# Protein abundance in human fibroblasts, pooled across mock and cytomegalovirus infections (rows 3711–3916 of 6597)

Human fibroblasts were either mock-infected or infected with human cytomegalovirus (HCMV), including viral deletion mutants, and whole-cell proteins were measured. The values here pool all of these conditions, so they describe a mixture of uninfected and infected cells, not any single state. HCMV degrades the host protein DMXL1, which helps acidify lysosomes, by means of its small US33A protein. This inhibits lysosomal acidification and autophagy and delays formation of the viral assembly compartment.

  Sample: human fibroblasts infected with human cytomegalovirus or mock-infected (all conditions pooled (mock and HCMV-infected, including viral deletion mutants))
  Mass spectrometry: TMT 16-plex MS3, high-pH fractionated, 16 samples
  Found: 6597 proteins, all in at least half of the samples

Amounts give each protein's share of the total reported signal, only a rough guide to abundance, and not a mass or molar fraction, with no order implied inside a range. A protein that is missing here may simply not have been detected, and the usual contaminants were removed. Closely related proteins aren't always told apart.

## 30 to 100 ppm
{"Gene name": "AAMDC", "Accession": "Q9H7C9", "Description": "Mth938 domain-containing protein", "Matched species": "Homo sapiens"}
{"Gene name": "AARS2", "Accession": "Q5JTZ9", "Description": "Alanine--tRNA ligase, mitochondrial", "Matched species": "Homo sapiens"}
{"Gene name": "AATF", "Accession": "Q9NY61", "Description": "Protein AATF", "Matched species": "Homo sapiens"}
{"Gene name": "ACACB", "Accession": "O00763", "Description": "Acetyl-CoA carboxylase 2", "Matched species": "Homo sapiens"}
{"Gene name": "ACYP2", "Accession": "P14621", "Description": "Acylphosphatase-2", "Matched species": "Homo sapiens"}
{"Gene name": "ADAM10", "Accession": "O14672", "Description": "Disintegrin and metalloproteinase domain-containing protein 10", "Matched species": "Homo sapiens"}
{"Gene name": "ALG11", "Accession": "Q2TAA5", "Description": "GDP-Man:Man(3)GlcNAc(2)-PP-Dol alpha-1,2-mannosyltransferase", "Matched species": "Homo sapiens"}
{"Gene name": "AP1S2", "Accession": "P56377", "Description": "AP-1 complex subunit sigma-2", "Matched species": "Homo sapiens"}
{"Gene name": "APOO", "Accession": "Q9BUR5", "Description": "MICOS complex subunit MIC26", "Matched species": "Homo sapiens"}
{"Gene name": "APP", "Accession": "P05067", "Description": "Amyloid-beta precursor protein", "Matched species": "Homo sapiens"}
{"Gene name": "ARHGAP29", "Accession": "Q52LW3", "Description": "Rho GTPase-activating protein 29", "Matched species": "Homo sapiens"}
{"Gene name": "ARHGEF28", "Accession": "Q8N1W1", "Description": "Rho guanine nucleotide exchange factor 28", "Matched species": "Homo sapiens"}
{"Gene name": "ARMCX1", "Accession": "Q9P291", "Description": "Armadillo repeat-containing X-linked protein 1", "Matched species": "Homo sapiens"}
{"Gene name": "ARPP19", "Accession": "P56211", "Description": "cAMP-regulated phosphoprotein 19", "Matched species": "Homo sapiens"}
{"Gene name": "ASCC2", "Accession": "Q9H1I8", "Description": "Activating signal cointegrator 1 complex subunit 2", "Matched species": "Homo sapiens"}
{"Gene name": "ATE1", "Accession": "O95260", "Description": "Arginyl-tRNA--protein transferase 1", "Matched species": "Homo sapiens"}
{"Gene name": "ATL1", "Accession": "Q8WXF7", "Description": "Atlastin-1", "Matched species": "Homo sapiens"}
{"Gene name": "ATP5ME", "Accession": "P56385", "Description": "ATP synthase F(0) complex subunit e, mitochondrial", "Matched species": "Homo sapiens"}
{"Gene name": "B2M", "Accession": "P61769", "Description": "Beta-2-microglobulin", "Matched species": "Homo sapiens"}
{"Gene name": "B4GALT4", "Accession": "O60513", "Description": "Beta-1,4-galactosyltransferase 4", "Matched species": "Homo sapiens"}
{"Gene name": "BCL10", "Accession": "O95999", "Description": "B-cell lymphoma/leukemia 10", "Matched species": "Homo sapiens"}
{"Gene name": "BID", "Accession": "P55957", "Description": "BH3-interacting domain death agonist", "Matched species": "Homo sapiens"}
{"Gene name": "BRAP", "Accession": "Q7Z569", "Description": "BRCA1-associated protein", "Matched species": "Homo sapiens"}
{"Gene name": "BRD3", "Accession": "Q15059", "Description": "Bromodomain-containing protein 3", "Matched species": "Homo sapiens"}
{"Gene name": "C8orf33", "Accession": "Q9H7E9", "Description": "UPF0488 protein C8orf33", "Matched species": "Homo sapiens"}
{"Gene name": "CASP4", "Accession": "P49662", "Description": "Caspase-4", "Matched species": "Homo sapiens"}
{"Gene name": "CASP7", "Accession": "P55210", "Description": "Caspase-7", "Matched species": "Homo sapiens"}
{"Gene name": "CD276", "Accession": "Q5ZPR3", "Description": "CD276 antigen", "Matched species": "Homo sapiens"}
{"Gene name": "CDC26", "Accession": "Q8NHZ8", "Description": "Anaphase-promoting complex subunit CDC26", "Matched species": "Homo sapiens"}
{"Gene name": "CDH13", "Accession": "P55290", "Description": "Cadherin-13", "Matched species": "Homo sapiens"}
{"Gene name": "CDK1", "Accession": "P06493", "Description": "Cyclin-dependent kinase 1", "Matched species": "Homo sapiens"}
{"Gene name": "COMMD1", "Accession": "Q8N668", "Description": "COMM domain-containing protein 1", "Matched species": "Homo sapiens"}
{"Gene name": "COPS7A", "Accession": "Q9UBW8", "Description": "COP9 signalosome complex subunit 7a", "Matched species": "Homo sapiens"}
{"Gene name": "COX6A1", "Accession": "P12074", "Description": "Cytochrome c oxidase subunit 6A1, mitochondrial", "Matched species": "Homo sapiens"}
{"Gene name": "CPEB2", "Accession": "Q7Z5Q1", "Description": "Cytoplasmic polyadenylation element-binding protein 2", "Matched species": "Homo sapiens"}
{"Gene name": "CYC1", "Accession": "P08574", "Description": "Cytochrome c1, heme protein, mitochondrial", "Matched species": "Homo sapiens"}
{"Gene name": "CYP27A1", "Accession": "Q02318", "Description": "Sterol 26-hydroxylase, mitochondrial", "Matched species": "Homo sapiens"}
{"Gene name": "DAG1", "Accession": "Q14118", "Description": "Dystroglycan 1", "Matched species": "Homo sapiens"}
{"Gene name": "DEGS1", "Accession": "O15121", "Description": "Sphingolipid delta(4)-desaturase DES1", "Matched species": "Homo sapiens"}
{"Gene name": "DNAJB14", "Accession": "Q8TBM8", "Description": "DnaJ homolog subfamily B member 14", "Matched species": "Homo sapiens"}
{"Gene name": "DNAJC6", "Accession": "O75061", "Description": "Auxilin", "Matched species": "Homo sapiens"}
{"Gene name": "DUT", "Accession": "Q6SW70", "Description": "Deoxyuridine 5'-triphosphate nucleotidohydrolase", "Matched species": "Human cytomegalovirus"}
{"Gene name": "EML2", "Accession": "O95834", "Description": "Echinoderm microtubule-associated protein-like 2", "Matched species": "Homo sapiens"}
{"Gene name": "EP300", "Accession": "Q09472", "Description": "Histone acetyltransferase p300", "Matched species": "Homo sapiens"}
{"Gene name": "EPB41L1", "Accession": "Q9H4G0", "Description": "Band 4.1-like protein 1", "Matched species": "Homo sapiens"}
{"Gene name": "ERAP2", "Accession": "Q6P179", "Description": "Endoplasmic reticulum aminopeptidase 2", "Matched species": "Homo sapiens"}
{"Gene name": "ERCC4", "Accession": "Q92889", "Description": "DNA repair endonuclease XPF", "Matched species": "Homo sapiens"}
{"Gene name": "ERI1", "Accession": "Q8IV48", "Description": "3'-5' exoribonuclease 1", "Matched species": "Homo sapiens"}
{"Gene name": "ERI3", "Accession": "O43414", "Description": "ERI1 exoribonuclease 3", "Matched species": "Homo sapiens"}
{"Gene name": "ERO1B", "Accession": "Q86YB8", "Description": "ERO1-like protein beta", "Matched species": "Homo sapiens"}
{"Gene name": "EXOSC9", "Accession": "Q06265", "Description": "Exosome complex component RRP45", "Matched species": "Homo sapiens"}
{"Gene name": "FBN2", "Accession": "P35556", "Description": "Fibrillin-2", "Matched species": "Homo sapiens"}
{"Gene name": "FKBPL", "Accession": "Q9UIM3", "Description": "FK506-binding protein-like", "Matched species": "Homo sapiens"}
{"Gene name": "FLT1", "Accession": "P17948", "Description": "Vascular endothelial growth factor receptor 1", "Matched species": "Homo sapiens"}
{"Gene name": "FN3KRP", "Accession": "Q9HA64", "Description": "Ketosamine-3-kinase", "Matched species": "Homo sapiens"}
{"Gene name": "FNBP1L", "Accession": "Q5T0N5", "Description": "Formin-binding protein 1-like", "Matched species": "Homo sapiens"}
{"Gene name": "FPGT", "Accession": "O14772", "Description": "Fucose-1-phosphate guanylyltransferase", "Matched species": "Homo sapiens"}
{"Gene name": "FUCA2", "Accession": "Q9BTY2", "Description": "Plasma alpha-L-fucosidase", "Matched species": "Homo sapiens"}
{"Gene name": "GATB", "Accession": "O75879", "Description": "Glutamyl-tRNA(Gln) amidotransferase subunit B, mitochondrial", "Matched species": "Homo sapiens"}
{"Gene name": "GGCX", "Accession": "P38435", "Description": "Vitamin K-dependent gamma-carboxylase", "Matched species": "Homo sapiens"}
{"Gene name": "GNAI1", "Accession": "P63096", "Description": "Guanine nucleotide-binding protein G(i) subunit alpha-1", "Matched species": "Homo sapiens"}
{"Gene name": "GNPDA2", "Accession": "Q8TDQ7", "Description": "Glucosamine-6-phosphate deaminase 2", "Matched species": "Homo sapiens"}
{"Gene name": "GPATCH4", "Accession": "Q5T3I0", "Description": "G patch domain-containing protein 4", "Matched species": "Homo sapiens"}
{"Gene name": "GSTM5", "Accession": "P46439", "Description": "Glutathione S-transferase Mu 5", "Matched species": "Homo sapiens"}
{"Gene name": "GSTZ1", "Accession": "O43708", "Description": "Maleylacetoacetate isomerase", "Matched species": "Homo sapiens"}
{"Gene name": "HABP4", "Accession": "Q5JVS0", "Description": "Intracellular hyaluronan-binding protein 4", "Matched species": "Homo sapiens"}
{"Gene name": "HACD3", "Accession": "Q9P035", "Description": "Very-long-chain (3R)-3-hydroxyacyl-CoA dehydratase 3", "Matched species": "Homo sapiens"}
{"Gene name": "HDHD2", "Accession": "Q9H0R4", "Description": "Haloacid dehalogenase-like hydrolase domain-containing protein 2", "Matched species": "Homo sapiens"}
{"Gene name": "HEATR6", "Accession": "Q6AI08", "Description": "HEAT repeat-containing protein 6", "Matched species": "Homo sapiens"}
{"Gene name": "HEXIM1", "Accession": "O94992", "Description": "Protein HEXIM1", "Matched species": "Homo sapiens"}
{"Gene name": "HSBP1", "Accession": "O75506", "Description": "Heat shock factor-binding protein 1", "Matched species": "Homo sapiens"}
{"Gene name": "HSD17B11", "Accession": "Q8NBQ5", "Description": "Estradiol 17-beta-dehydrogenase 11", "Matched species": "Homo sapiens"}
{"Gene name": "IFT25", "Accession": "Q9Y547", "Description": "Intraflagellar transport protein 25 homolog", "Matched species": "Homo sapiens"}
{"Gene name": "IMP3", "Accession": "Q9NV31", "Description": "U3 small nucleolar ribonucleoprotein protein IMP3", "Matched species": "Homo sapiens"}
{"Gene name": "INTS11", "Accession": "Q5TA45", "Description": "Integrator complex subunit 11", "Matched species": "Homo sapiens"}
{"Gene name": "INTS12", "Accession": "Q96CB8", "Description": "Integrator complex subunit 12", "Matched species": "Homo sapiens"}
{"Gene name": "IRAK4", "Accession": "Q9NWZ3", "Description": "Interleukin-1 receptor-associated kinase 4", "Matched species": "Homo sapiens"}
{"Gene name": "ITGB3", "Accession": "P05106", "Description": "Integrin beta-3", "Matched species": "Homo sapiens"}
{"Gene name": "IVNS1ABP", "Accession": "Q9Y6Y0", "Description": "Influenza virus NS1A-binding protein", "Matched species": "Homo sapiens"}
{"Gene name": "KBTBD2", "Accession": "Q8IY47", "Description": "Kelch repeat and BTB domain-containing protein 2", "Matched species": "Homo sapiens"}
{"Gene name": "KIF1C", "Accession": "O43896", "Description": "Kinesin-like protein KIF1C", "Matched species": "Homo sapiens"}
{"Gene name": "LGMN", "Accession": "Q99538", "Description": "Legumain", "Matched species": "Homo sapiens"}
{"Gene name": "LPIN1", "Accession": "Q14693", "Description": "Phosphatidate phosphatase LPIN1", "Matched species": "Homo sapiens"}
{"Gene name": "LRP2", "Accession": "P98164", "Description": "Low-density lipoprotein receptor-related protein 2", "Matched species": "Homo sapiens"}
{"Gene name": "MACROD1", "Accession": "Q9BQ69", "Description": "ADP-ribose glycohydrolase MACROD1", "Matched species": "Homo sapiens"}
{"Gene name": "MAPK9", "Accession": "P45984", "Description": "Mitogen-activated protein kinase 9", "Matched species": "Homo sapiens"}
{"Gene name": "MEAK7", "Accession": "Q6P9B6", "Description": "MTOR-associated protein MEAK7", "Matched species": "Homo sapiens"}
{"Gene name": "MFAP1", "Accession": "P55081", "Description": "Microfibrillar-associated protein 1", "Matched species": "Homo sapiens"}
{"Gene name": "MICAL2", "Accession": "O94851", "Description": "[F-actin]-monooxygenase MICAL2", "Matched species": "Homo sapiens"}
{"Gene name": "MLH1", "Accession": "P40692", "Description": "DNA mismatch repair protein Mlh1", "Matched species": "Homo sapiens"}
{"Gene name": "MORF4L2", "Accession": "Q15014", "Description": "Mortality factor 4-like protein 2", "Matched species": "Homo sapiens"}
{"Gene name": "MPC2", "Accession": "O95563", "Description": "Mitochondrial pyruvate carrier 2", "Matched species": "Homo sapiens"}
{"Gene name": "MPDU1", "Accession": "O75352", "Description": "Mannose-P-dolichol utilization defect 1 protein", "Matched species": "Homo sapiens"}
{"Gene name": "MPHOSPH6", "Accession": "Q99547", "Description": "M-phase phosphoprotein 6", "Matched species": "Homo sapiens"}
{"Gene name": "MRI1", "Accession": "Q9BV20", "Description": "Methylthioribose-1-phosphate isomerase", "Matched species": "Homo sapiens"}
{"Gene name": "MRPL3", "Accession": "P09001", "Description": "Large ribosomal subunit protein uL3m", "Matched species": "Homo sapiens"}
{"Gene name": "MRPL48", "Accession": "Q96GC5", "Description": "Large ribosomal subunit protein mL48", "Matched species": "Homo sapiens"}
{"Gene name": "MRPS16", "Accession": "Q9Y3D3", "Description": "Small ribosomal subunit protein bS16m", "Matched species": "Homo sapiens"}
{"Gene name": "MTMR2", "Accession": "Q13614", "Description": "Phosphatidylinositol-3,5-bisphosphate 3-phosphatase MTMR2", "Matched species": "Homo sapiens"}
{"Gene name": "MTX3", "Accession": "Q5HYI7", "Description": "Metaxin-3", "Matched species": "Homo sapiens"}
{"Gene name": "NAA16", "Accession": "Q6N069", "Description": "N-alpha-acetyltransferase 16, NatA auxiliary subunit", "Matched species": "Homo sapiens"}
{"Gene name": "NANP", "Accession": "Q8TBE9", "Description": "N-acylneuraminate-9-phosphatase", "Matched species": "Homo sapiens"}
{"Gene name": "NDUFB11", "Accession": "Q9NX14", "Description": "NADH dehydrogenase [ubiquinone] 1 beta subcomplex subunit 11, mitochondrial", "Matched species": "Homo sapiens"}
{"Gene name": "NDUFB9", "Accession": "Q9Y6M9", "Description": "NADH dehydrogenase [ubiquinone] 1 beta subcomplex subunit 9", "Matched species": "Homo sapiens"}
{"Gene name": "NDUFS4", "Accession": "O43181", "Description": "NADH dehydrogenase [ubiquinone] iron-sulfur protein 4, mitochondrial", "Matched species": "Homo sapiens"}
{"Gene name": "NDUFS5", "Accession": "O43920", "Description": "NADH dehydrogenase [ubiquinone] iron-sulfur protein 5", "Matched species": "Homo sapiens"}
{"Gene name": "NDUFS8", "Accession": "O00217", "Description": "NADH dehydrogenase [ubiquinone] iron-sulfur protein 8, mitochondrial", "Matched species": "Homo sapiens"}
{"Gene name": "NEK1", "Accession": "Q96PY6", "Description": "Serine/threonine-protein kinase Nek1", "Matched species": "Homo sapiens"}
{"Gene name": "NGLY1", "Accession": "Q96IV0", "Description": "Peptide-N(4)-(N-acetyl-beta-glucosaminyl)asparagine amidase", "Matched species": "Homo sapiens"}
{"Gene name": "NIPSNAP2", "Accession": "O75323", "Description": "Protein NipSnap homolog 2", "Matched species": "Homo sapiens"}
{"Gene name": "NISCH", "Accession": "Q9Y2I1", "Description": "Nischarin", "Matched species": "Homo sapiens"}
{"Gene name": "NKIRAS1", "Accession": "Q9NYS0", "Description": "NF-kappa-B inhibitor-interacting Ras-like protein 1", "Matched species": "Homo sapiens"}
{"Gene name": "NOC4L", "Accession": "Q9BVI4", "Description": "Nucleolar complex protein 4 homolog", "Matched species": "Homo sapiens"}
{"Gene name": "NR3C1", "Accession": "P04150", "Description": "Glucocorticoid receptor", "Matched species": "Homo sapiens"}
{"Gene name": "NRAS", "Accession": "P01111", "Description": "GTPase NRas", "Matched species": "Homo sapiens"}
{"Gene name": "NSD2", "Accession": "O96028", "Description": "Histone-lysine N-methyltransferase NSD2", "Matched species": "Homo sapiens"}
{"Gene name": "NSMAF", "Accession": "Q92636", "Description": "Protein FAN", "Matched species": "Homo sapiens"}
{"Gene name": "OASL", "Accession": "Q15646", "Description": "2'-5'-oligoadenylate synthase-like protein", "Matched species": "Homo sapiens"}
{"Gene name": "OSBPL10", "Accession": "Q9BXB5", "Description": "Oxysterol-binding protein-related protein 10", "Matched species": "Homo sapiens"}
{"Gene name": "OSBPL1A", "Accession": "Q9BXW6", "Description": "Oxysterol-binding protein-related protein 1", "Matched species": "Homo sapiens"}
{"Gene name": "OSTM1", "Accession": "Q86WC4", "Description": "Osteopetrosis-associated transmembrane protein 1", "Matched species": "Homo sapiens"}
{"Gene name": "OTUD7B", "Accession": "Q6GQQ9", "Description": "OTU domain-containing protein 7B", "Matched species": "Homo sapiens"}
{"Gene name": "PCBD2", "Accession": "Q9H0N5", "Description": "Pterin-4-alpha-carbinolamine dehydratase 2", "Matched species": "Homo sapiens"}
{"Gene name": "PEAK1", "Accession": "Q9H792", "Description": "Inactive tyrosine-protein kinase PEAK1", "Matched species": "Homo sapiens"}
{"Gene name": "PEX5", "Accession": "P50542", "Description": "Peroxisomal targeting signal 1 receptor", "Matched species": "Homo sapiens"}
{"Gene name": "PFKFB2", "Accession": "O60825", "Description": "6-phosphofructo-2-kinase/fructose-2,6-bisphosphatase 2", "Matched species": "Homo sapiens"}
{"Gene name": "PHYH", "Accession": "O14832", "Description": "Phytanoyl-CoA dioxygenase, peroxisomal", "Matched species": "Homo sapiens"}
{"Gene name": "PIP4K2A", "Accession": "P48426", "Description": "Phosphatidylinositol 5-phosphate 4-kinase type-2 alpha", "Matched species": "Homo sapiens"}
{"Gene name": "POLE", "Accession": "Q07864", "Description": "DNA polymerase epsilon catalytic subunit A", "Matched species": "Homo sapiens"}
{"Gene name": "POLR1G", "Accession": "O15446", "Description": "DNA-directed RNA polymerase I subunit RPA34", "Matched species": "Homo sapiens"}
{"Gene name": "POP4", "Accession": "O95707", "Description": "Ribonuclease P protein subunit p29", "Matched species": "Homo sapiens"}
{"Gene name": "PPP1R12C", "Accession": "Q9BZL4", "Description": "Protein phosphatase 1 regulatory subunit 12C", "Matched species": "Homo sapiens"}
{"Gene name": "PPP2CA", "Accession": "P67775", "Description": "Serine/threonine-protein phosphatase 2A catalytic subunit alpha isoform", "Matched species": "Homo sapiens"}
{"Gene name": "PTCD1", "Accession": "O75127", "Description": "Pentatricopeptide repeat-containing protein 1, mitochondrial", "Matched species": "Homo sapiens"}
{"Gene name": "PTPN2", "Accession": "P17706", "Description": "Tyrosine-protein phosphatase non-receptor type 2", "Matched species": "Homo sapiens"}
{"Gene name": "PTS", "Accession": "Q03393", "Description": "6-pyruvoyl tetrahydrobiopterin synthase", "Matched species": "Homo sapiens"}
{"Gene name": "PURB", "Accession": "Q96QR8", "Description": "Transcriptional regulator protein Pur-beta", "Matched species": "Homo sapiens"}
{"Gene name": "QRSL1", "Accession": "Q9H0R6", "Description": "Glutamyl-tRNA(Gln) amidotransferase subunit A, mitochondrial", "Matched species": "Homo sapiens"}
{"Gene name": "R3HCC1", "Accession": "Q9Y3T6", "Description": "R3H and coiled-coil domain-containing protein 1", "Matched species": "Homo sapiens"}
{"Gene name": "RAB31", "Accession": "Q13636", "Description": "Ras-related protein Rab-31", "Matched species": "Homo sapiens"}
{"Gene name": "RAB3C", "Accession": "Q96E17", "Description": "Ras-related protein Rab-3C", "Matched species": "Homo sapiens"}
{"Gene name": "RAB3IL1", "Accession": "Q8TBN0", "Description": "Guanine nucleotide exchange factor for Rab-3A", "Matched species": "Homo sapiens"}
{"Gene name": "RAB5IF", "Accession": "Q9BUV8", "Description": "GEL complex subunit OPTI", "Matched species": "Homo sapiens"}
{"Gene name": "RAB9A", "Accession": "P51151", "Description": "Ras-related protein Rab-9A", "Matched species": "Homo sapiens"}
{"Gene name": "RABL3", "Accession": "Q5HYI8", "Description": "Rab-like protein 3", "Matched species": "Homo sapiens"}
{"Gene name": "RAP1A", "Accession": "P62834", "Description": "Ras-related protein Rap-1A", "Matched species": "Homo sapiens"}
{"Gene name": "RAP2B", "Accession": "P61225", "Description": "Ras-related protein Rap-2b", "Matched species": "Homo sapiens"}
{"Gene name": "RASAL2", "Accession": "Q9UJF2", "Description": "Ras GTPase-activating protein nGAP", "Matched species": "Homo sapiens"}
{"Gene name": "RBM5", "Accession": "P52756", "Description": "RNA-binding protein 5", "Matched species": "Homo sapiens"}
{"Gene name": "REEP3", "Accession": "Q6NUK4", "Description": "Receptor expression-enhancing protein 3", "Matched species": "Homo sapiens"}
{"Gene name": "RIOX2", "Accession": "Q8IUF8", "Description": "Ribosomal oxygenase 2", "Matched species": "Homo sapiens"}
{"Gene name": "RNGTT", "Accession": "O60942", "Description": "mRNA-capping enzyme", "Matched species": "Homo sapiens"}
{"Gene name": "RPP38", "Accession": "P78345", "Description": "Ribonuclease P protein subunit p38", "Matched species": "Homo sapiens"}
{"Gene name": "RPS19BP1", "Accession": "Q86WX3", "Description": "Active regulator of SIRT1", "Matched species": "Homo sapiens"}
{"Gene name": "RTN4IP1", "Accession": "Q8WWV3", "Description": "NAD(P)H oxidoreductase RTN4IP1, mitochondrial", "Matched species": "Homo sapiens"}
{"Gene name": "SCD", "Accession": "O00767", "Description": "Stearoyl-CoA desaturase", "Matched species": "Homo sapiens"}
{"Gene name": "SDE2", "Accession": "Q6IQ49", "Description": "Splicing regulator SDE2", "Matched species": "Homo sapiens"}
{"Gene name": "SF3B5", "Accession": "Q9BWJ5", "Description": "Splicing factor 3B subunit 5", "Matched species": "Homo sapiens"}
{"Gene name": "SH3BP1", "Accession": "Q9Y3L3", "Description": "SH3 domain-binding protein 1", "Matched species": "Homo sapiens"}
{"Gene name": "SIRPA", "Accession": "P78324", "Description": "Tyrosine-protein phosphatase non-receptor type substrate 1", "Matched species": "Homo sapiens"}
{"Gene name": "SIRT5", "Accession": "Q9NXA8", "Description": "NAD-dependent protein deacylase sirtuin-5, mitochondrial", "Matched species": "Homo sapiens"}
{"Gene name": "SLC2A3", "Accession": "P11169", "Description": "Solute carrier family 2, facilitated glucose transporter member 3", "Matched species": "Homo sapiens"}
{"Gene name": "SLC35B2", "Accession": "Q8TB61", "Description": "Adenosine 3'-phospho 5'-phosphosulfate transporter 1", "Matched species": "Homo sapiens"}
{"Gene name": "SMAP2", "Accession": "Q8WU79", "Description": "Stromal membrane-associated protein 2", "Matched species": "Homo sapiens"}
{"Gene name": "SMG6", "Accession": "Q86US8", "Description": "Telomerase-binding protein EST1A", "Matched species": "Homo sapiens"}
{"Gene name": "SNTB1", "Accession": "Q13884", "Description": "Beta-1-syntrophin", "Matched species": "Homo sapiens"}
{"Gene name": "SP3", "Accession": "Q02447", "Description": "Transcription factor Sp3", "Matched species": "Homo sapiens"}
{"Gene name": "SRSF8", "Accession": "Q9BRL6", "Description": "Serine/arginine-rich splicing factor 8", "Matched species": "Homo sapiens"}
{"Gene name": "SSR3", "Accession": "Q9UNL2", "Description": "Translocon-associated protein subunit gamma", "Matched species": "Homo sapiens"}
{"Gene name": "STAT6", "Accession": "P42226", "Description": "Signal transducer and activator of transcription 6", "Matched species": "Homo sapiens"}
{"Gene name": "STIM2", "Accession": "Q9P246", "Description": "Stromal interaction molecule 2", "Matched species": "Homo sapiens"}
{"Gene name": "STRBP", "Accession": "Q96SI9", "Description": "Spermatid perinuclear RNA-binding protein", "Matched species": "Homo sapiens"}
{"Gene name": "SUPT4H1", "Accession": "P63272", "Description": "Transcription elongation factor SPT4", "Matched species": "Homo sapiens"}
{"Gene name": "TAF4", "Accession": "O00268", "Description": "Transcription initiation factor TFIID subunit 4", "Matched species": "Homo sapiens"}
{"Gene name": "TAPT1", "Accession": "Q6NXT6", "Description": "Transmembrane anterior posterior transformation protein 1 homolog", "Matched species": "Homo sapiens"}
{"Gene name": "TARS2", "Accession": "Q9BW92", "Description": "Threonine--tRNA ligase, mitochondrial", "Matched species": "Homo sapiens"}
{"Gene name": "TARS3", "Accession": "A2RTX5", "Description": "Threonine--tRNA ligase 2, cytoplasmic", "Matched species": "Homo sapiens"}
{"Gene name": "TBC1D24", "Accession": "Q9ULP9", "Description": "TBC1 domain family member 24", "Matched species": "Homo sapiens"}
{"Gene name": "TCEAL4", "Accession": "Q96EI5", "Description": "Transcription elongation factor A protein-like 4", "Matched species": "Homo sapiens"}
{"Gene name": "TCF20", "Accession": "Q9UGU0", "Description": "Transcription factor 20", "Matched species": "Homo sapiens"}
{"Gene name": "THADA", "Accession": "Q6YHU6", "Description": "tRNA (32-2'-O)-methyltransferase regulator THADA", "Matched species": "Homo sapiens"}
{"Gene name": "THUMPD3", "Accession": "Q9BV44", "Description": "tRNA (guanine(6)-N(2))-methyltransferase THUMP3", "Matched species": "Homo sapiens"}
{"Gene name": "TIMP1", "Accession": "P01033", "Description": "Metalloproteinase inhibitor 1", "Matched species": "Homo sapiens"}
{"Gene name": "TLE4", "Accession": "Q04727", "Description": "Transducin-like enhancer protein 4", "Matched species": "Homo sapiens"}
{"Gene name": "TMEM115", "Accession": "Q12893", "Description": "Transmembrane protein 115", "Matched species": "Homo sapiens"}
{"Gene name": "TRAFD1", "Accession": "O14545", "Description": "TRAF-type zinc finger domain-containing protein 1", "Matched species": "Homo sapiens"}
{"Gene name": "TRIM26", "Accession": "Q12899", "Description": "Tripartite motif-containing protein 26", "Matched species": "Homo sapiens"}
{"Gene name": "TSC22D1", "Accession": "Q15714", "Description": "TSC22 domain family protein 1", "Matched species": "Homo sapiens"}
{"Gene name": "TUT4", "Accession": "Q5TAX3", "Description": "Terminal uridylyltransferase 4", "Matched species": "Homo sapiens"}
{"Gene name": "UBE2D3", "Accession": "P61077", "Description": "Ubiquitin-conjugating enzyme E2 D3", "Matched species": "Homo sapiens"}
{"Gene name": "UBE2G1", "Accession": "P62253", "Description": "Ubiquitin-conjugating enzyme E2 G1", "Matched species": "Homo sapiens"}
{"Gene name": "UBE2V2", "Accession": "Q15819", "Description": "Ubiquitin-conjugating enzyme E2 variant 2", "Matched species": "Homo sapiens"}
{"Gene name": "UBL7", "Accession": "Q96S82", "Description": "Ubiquitin-like protein 7", "Matched species": "Homo sapiens"}
{"Gene name": "UNK", "Accession": "Q9C0B0", "Description": "RING finger protein unkempt homolog", "Matched species": "Homo sapiens"}
{"Gene name": "UPF3B", "Accession": "Q9BZI7", "Description": "Regulator of nonsense transcripts 3B", "Matched species": "Homo sapiens"}
{"Gene name": "UQCRH", "Accession": "P07919", "Description": "Cytochrome b-c1 complex subunit 6, mitochondrial", "Matched species": "Homo sapiens"}
{"Gene name": "US8", "Accession": "F5HB52", "Description": "Membrane glycoprotein US8", "Matched species": "Human cytomegalovirus"}
{"Gene name": "USP48", "Accession": "Q86UV5", "Description": "Ubiquitin carboxyl-terminal hydrolase 48", "Matched species": "Homo sapiens"}
{"Gene name": "VPS37C", "Accession": "A5D8V6", "Description": "Vacuolar protein sorting-associated protein 37C", "Matched species": "Homo sapiens"}
{"Gene name": "VPS52", "Accession": "Q8N1B4", "Description": "Vacuolar protein sorting-associated protein 52 homolog", "Matched species": "Homo sapiens"}
{"Gene name": "XPC", "Accession": "Q01831", "Description": "DNA repair protein complementing XP-C cells", "Matched species": "Homo sapiens"}
{"Gene name": "YJU2", "Accession": "Q9BW85", "Description": "Splicing factor YJU2", "Matched species": "Homo sapiens"}
{"Gene name": "YRDC", "Accession": "Q86U90", "Description": "Threonylcarbamoyl-AMP synthase", "Matched species": "Homo sapiens"}
{"Gene name": "ZCCHC3", "Accession": "Q9NUD5", "Description": "Zinc finger CCHC domain-containing protein 3", "Matched species": "Homo sapiens"}
{"Gene name": "ZFC3H1", "Accession": "O60293", "Description": "Zinc finger C3H1 domain-containing protein", "Matched species": "Homo sapiens"}
{"Gene name": "ZFPL1", "Accession": "O95159", "Description": "Zinc finger protein-like 1", "Matched species": "Homo sapiens"}